LPC 20:2

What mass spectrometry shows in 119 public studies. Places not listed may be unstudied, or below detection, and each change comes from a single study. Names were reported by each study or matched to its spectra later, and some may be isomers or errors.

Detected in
blood plasma (Homo sapiens); 17 studies
liver (Mus musculus); 12 studies
blood plasma (Mus musculus); 11 studies
blood serum (Homo sapiens); 8 studies
blood serum (Mus musculus); 5 studies
cerebral cortex (Mus musculus); 4 studies
blood plasma (Rattus norvegicus); 4 studies
kidney (Mus musculus); 3 studies
skeletal muscle (Mus musculus); 3 studies
sciatic nerve (Mus musculus); 3 studies
head (Drosophila melanogaster); 2 studies
subcutaneous adipose tissue (Homo sapiens); 2 studies
umbilical cord blood plasma (Homo sapiens); 2 studies
left ventricle (Homo sapiens); 2 studies
ear skin (Mus musculus); 2 studies
heart (Mus musculus); 2 studies
bone marrow-derived macrophages (Mus musculus); 2 studies
basal ganglia (Mus musculus); 2 studies
cerebellum (Mus musculus); 2 studies
hippocampus (Mus musculus); 2 studies
hypothalamus (Mus musculus); 2 studies
medulla (Mus musculus); 2 studies
midbrain (Mus musculus); 2 studies
olfactory bulb (Mus musculus); 2 studies
pons (Mus musculus); 2 studies
thalamus (Mus musculus); 2 studies
lung airways (Mus musculus); 2 studies
lung (Mus musculus); 2 studies
feces (Mus musculus); 2 studies
follicular fluid (Bos taurus); 1 study
duodenum (Canis lupus familiaris); 1 study
ileum (Canis lupus familiaris); 1 study
colon (Canis lupus familiaris); 1 study
blood plasma (Canis lupus familiaris); 1 study
mother bulb (Corydalis yanhusuo); 1 study
son bulb (Corydalis yanhusuo); 1 study
skeletal muscle (Danio rerio); 1 study
fruit (Eriobotrya japonica); 1 study
fruit (Fragaria x ananassa); 1 study
whole body (Haemonchus contortus); 1 study
HEK293 cells (Homo sapiens); 1 study
Huh7 cells (Homo sapiens); 1 study
Huh-7 Lok cells (Homo sapiens); 1 study
K562 cells (Homo sapiens); 1 study
iPSC-derived cardiomyocytes (Homo sapiens); 1 study
visceral adipose tissue (Homo sapiens); 1 study
jejunum lumen (Homo sapiens); 1 study
esophagus (Homo sapiens); 1 study
prostate (Homo sapiens); 1 study
22Rv1 cells (Homo sapiens); 1 study
cord blood plasma (Homo sapiens); 1 study
feces (Homo sapiens); 1 study
bone (Homo sapiens); 1 study
aortic valve (Homo sapiens); 1 study
U2OS cells (Homo sapiens); 1 study
MCF-7 cells (Homo sapiens); 1 study
A549 cells (Homo sapiens); 1 study
ARPE-19 cells (Homo sapiens); 1 study
blood (Homo sapiens); 1 study
HT-1080 cells (Homo sapiens); 1 study
leaf (Lactuca sativa); 1 study
liver (Macaca fascicularis); 1 study
hepatic portal vein serum (Macaca fascicularis); 1 study
blood plasma (Mesocricetus auratus); 1 study
adrenal gland (Mus musculus); 1 study
brain (Mus musculus); 1 study
brown adipose tissue (Mus musculus); 1 study
small intestine (Mus musculus); 1 study
testis (Mus musculus); 1 study
gastric corpus (Mus musculus); 1 study
gastric antrum (Mus musculus); 1 study
retina (Mus musculus); 1 study
dorsal root ganglion (Mus musculus); 1 study
epididymal adipose tissue (Mus musculus); 1 study
cortical neurons (Mus musculus); 1 study
cecal contents (Mus musculus); 1 study
large intestine contents (Mus musculus); 1 study
large intestine contents (Mus musculus with Eggerthella lenta); 1 study
small intestine contents (Mus musculus); 1 study
small intestine contents (Mus musculus with Eggerthella lenta); 1 study
blood serum (Mus musculus with Toxoplasma gondii); 1 study
lung (Mus musculus with Mycobacterium tuberculosis); 1 study
spinal cord (Mus musculus); 1 study
heart ventricle (Mus musculus); 1 study
liver tumor (Mus musculus); 1 study
CD8+ T cells (Mus musculus); 1 study
white adipose tissue (Myotis lucifugus); 1 study
leaf (Ocimum basilicum); 1 study
gill (Palaemon serratus); 1 study
hepatopancreas (Palaemon serratus); 1 study
gonad (Palaemon serratus); 1 study
supraspinatus muscle (Rattus norvegicus); 1 study
distal colon (Rattus norvegicus); 1 study
colon (Rattus norvegicus); 1 study
intestinal neoplasm (Rattus norvegicus); 1 study
fruit (Solanum lycopersicum); 1 study
cultured cells (Trypanosoma brucei brucei); 1 study
optic chiasm (Xenopus laevis); 1 study
optic tectum (Xenopus laevis); 1 study

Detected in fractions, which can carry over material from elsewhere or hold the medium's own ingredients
skeletal muscle, mitochondria (Homo sapiens); 1 study
gastric corpus, isolated glands (Mus musculus); 1 study
skeletal muscle, mitochondria (Mus musculus); 1 study
blood plasma, lipoprotein fractions (Mus musculus); 1 study
kidney cortex, mitochondria (Rattus norvegicus); 1 study

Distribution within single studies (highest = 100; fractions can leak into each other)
Mus musculus: cerebellum 100, medulla 39, pons 38, olfactory bulb 32, down to basal ganglia 4

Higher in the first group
tricuspid aortic valve tissue from female patients with fibro-calcific aortic valve disease; fibrotic vs mildly diseased section: 5.9x (n=6)
tricuspid aortic valve tissue from female patients with fibro-calcific aortic valve disease; calcific vs mildly diseased section: 10x (n=6)
tricuspid aortic valve tissue from male patients with fibro-calcific aortic valve disease; calcific vs mildly diseased section: 4.9x (n=8)
bicuspid aortic valve tissue from female patients with fibro-calcific aortic valve disease; calcific vs mildly diseased section: 4.6x (n=4)
bicuspid aortic valve tissue from male patients with fibro-calcific aortic valve disease; calcific vs mildly diseased section: 6.6x (n=4)
blood plasma of adult male C57BL/6J mice; xenical vs vehicle, both on high-fat diet: 1.6x (n=10)
plasma of female mice with experimental autoimmune encephalomyelitis; lauric acid-rich diet vs normal chow, both with vehicle: 2.4x (n=9)
brain of 8-10 week old male C57BL/6J mice; Fads2 knockout vs wild type: 4x (n=3)
cultured bloodstream-form Trypanosoma brucei brucei strain 427 cells; MMV688279 (0.5 µM, 5 h) vs DMSO: 1.8x (n=4)
cultured bloodstream-form Trypanosoma brucei brucei strain 427 cells; MMV688776 (0.5 µM, 5 h) vs DMSO: 7x (n=3)
cultured bloodstream-form Trypanosoma brucei brucei strain 427 cells; MMV688796 (0.5 µM, 5 h) vs DMSO: 11x (n=3)
cultured bloodstream-form Trypanosoma brucei brucei strain 427 cells; MMV688797 (0.5 µM, 5 h) vs DMSO: 4.7x (n=4)
cultured bloodstream-form Trypanosoma brucei brucei strain 427 cells; MMV688958 (0.5 µM, 5 h) vs DMSO: 7.9x (n=4)
distal colon of rats; tumor vs no tumor, without fish oil: 5.3x (n=3)
dorsal root ganglia of male C57BL/6 mice; streptozotocin vs none, both on high-fat diet, at 16 weeks: 1.6x (n=10)
ear skin of mice at 10 weeks of age; Spade vs wild type at 10 weeks: 2x (n=3)
feces of female C57BL/6J mice bearing subcutaneous tumors; high-cellulose purified diet vs low-fiber purified diet, both with anti-PD-1: 4.4x (n=6)
gonads of adult male Palaemon serratus prawns vs gonads of adult female Palaemon serratus prawns; male vs female gonads: 53x (n=10)
left ventricle heart tissue of mice; infarct region 3 h after ischemia/reperfusion vs sham control: 1.9x (n=6)
left ventricle heart tissue of mice; infarct region 24 h after ischemia/reperfusion vs sham control: 1.6x (n=6)
left ventricle heart tissue of mice; infarct region 3 days after ischemia/reperfusion vs sham control: 1.6x (n=6)
left ventricle heart tissue of mice; border region 3 days after ischemia/reperfusion vs sham control: 1.6x (n=6)
liver of 8-10 week old male C57BL/6J mice; Fads2 knockout vs wild type: 2x (n=3)
liver of male C57BL/6J mice; aged (112 weeks) vs young (8 weeks): 2.4x (n=5)
lung of adult female BALB/c mice; 4 weeks after Mycobacterium tuberculosis infection vs uninfected: 1.6x (n=6)
skeletal muscle of 8-10 week old male C57BL/6J mice; Fads2 knockout vs wild type: 2.1x (n=3)
testis of 8-10 week old male C57BL/6J mice; Fads2 knockout vs wild type: 5.6x (n=3)

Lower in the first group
plasma of 36-week-old non-obese diabetic (NOD) mice; diabetic (type 1 diabetes) vs non-diabetic: 1.7x (n=30)
blood plasma of female golden Syrian hamsters; SARS-CoV-2 infection vs mock, day 4: 2.3x (n=5)
maternal blood plasma from pregnant women; delivery vs first trimester: 1.9x (n=56)
plasma of pregnant women; delivery vs first trimester: 2x (n=44)
blood plasma of rats fed a low-fat control diet; after meal vs before meal, control low-fat diet: 1.6x (n=10)
blood plasma of adult male FVB/NJ mice; streptozotocin-induced diabetes (16 weeks) vs non-diabetic vehicle: 1.6x (n=6)
human blood plasma; pancreatic cancer vs healthy: 2.4x (n=104)
serum of adult mice; TgLC vs TgL mice after tamoxifen, both fasted: 2.1x (n=4)
serum of adult humans with gallstone disease vs serum of adult humans; gallstone disease with Liver-Gallbladder Damp-Heat syndrome vs healthy: 1.5x (n=28)
bone marrow-derived macrophages from C57BL/6J mice; TLR2 ligand (48 h) vs untreated: quantified only in WT untreated (n=4)
bone marrow-derived macrophages from C57BL/6J mice; TLR7 ligand (48 h) vs untreated: quantified only in WT untreated (n=4)
bone marrow-derived macrophages from C57BL/6J mice; TLR9 ligand (48 h) vs untreated: quantified only in WT untreated (n=4)
bone marrow-derived macrophages from mice; LPS plus IFNγ vs untreated: 8.8x (n=4)
feces of infants and young children; age 24 months vs birth: 5.6x (n=40)

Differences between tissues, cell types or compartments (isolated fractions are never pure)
brain regions of 92-week-old wild-type C57BL/6N mice; cerebellum vs cerebral cortex: 4.8x higher (n=16)
Canis lupus familiaris; colon vs ileum: 3x lower (n=6)
Mus musculus; gastric corpus vs gastric antrum: 24x higher (n=6)
left ventricle heart tissue of mice; infarct vs remote region 3 days after ischemia/reperfusion: 1.7x higher (n=6)